Title: TG 20:3_36:3

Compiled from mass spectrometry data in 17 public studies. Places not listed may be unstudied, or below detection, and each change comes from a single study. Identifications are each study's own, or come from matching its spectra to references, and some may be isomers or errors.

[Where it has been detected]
- blood plasma (Homo sapiens) [4 studies]
- liver (Mus musculus) [2 studies]
- blood serum (Homo sapiens) [1 study]
- umbilical cord blood plasma (Homo sapiens) [1 study]
- MCF-7 cells (Homo sapiens) [1 study]
- feces (Homo sapiens) [1 study]
- A549 cells (Homo sapiens) [1 study]
- T3M4 cells (Homo sapiens) [1 study]
- bone marrow-derived macrophages (Mus musculus) [1 study]
- liver tumor (Mus musculus) [1 study]
- blood plasma (Mus musculus) [1 study]
- white adipose tissue (Myotis lucifugus) [1 study]
- liver (Rattus norvegicus) [1 study]

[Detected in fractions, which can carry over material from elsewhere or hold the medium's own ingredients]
- SH-SY5Y cells, endolysosomes (Homo sapiens) [1 study]

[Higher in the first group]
- doxycycline vs no doxycycline, luciferase construct — human A549 lung cancer cells with doxycycline-inducible NRF2 shRNA and rescue construct — 1.7× (n=4)
- TLR2 ligand (48 h) vs no ligand, both preloaded with acetylated LDL — bone marrow-derived macrophages from male C57BL/6J mice — 1.9× (n=4)
- TLR3 ligand (48 h) vs no ligand, both preloaded with acetylated LDL — bone marrow-derived macrophages from male C57BL/6J mice — 7.4× (n=4)
- TLR4 ligand (48 h) vs no ligand, both preloaded with acetylated LDL — bone marrow-derived macrophages from male C57BL/6J mice — 11× (n=4)
- TLR7 ligand (48 h) vs no ligand, both preloaded with acetylated LDL — bone marrow-derived macrophages from male C57BL/6J mice — 11× (n=4)
- TLR9 ligand (48 h) vs no ligand, both preloaded with acetylated LDL — bone marrow-derived macrophages from male C57BL/6J mice — 2.2× (n=4)
- TLR4 ligand plus interferon-gamma vs untreated, in IFNAR knockout cells — bone marrow-derived macrophages from C57BL/6J mice, IFNAR knockout — 8.4× (n=4)
- high fat diet vs control diet, both PBS injected — liver of adult male C57BL/6N mice — 4.9× (n=4)
- chronic 10% CCl4 vs olive oil control — liver of adult male mice — 2.5× (n=6)
- giredestrant (1 nM, 7 days) vs DMSO — human MCF-7 breast cancer cells — 2.8× (n=4)
- palbociclib (200 nM, 7 days) vs DMSO — human MCF-7 breast cancer cells — 2.1× (n=4)
- giredestrant plus palbociclib (7 days) vs DMSO — human MCF-7 breast cancer cells — 14× (n=4)
- giredestrant plus palbociclib (7 days) vs DMSO — human T-47D breast cancer cells — 1.9× (n=4)

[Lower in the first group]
- NRF2 Neh4,5 mutant vs luciferase construct, both with doxycycline — human A549 lung cancer cells with doxycycline-inducible NRF2 shRNA and rescue construct — 1.6× (n=4)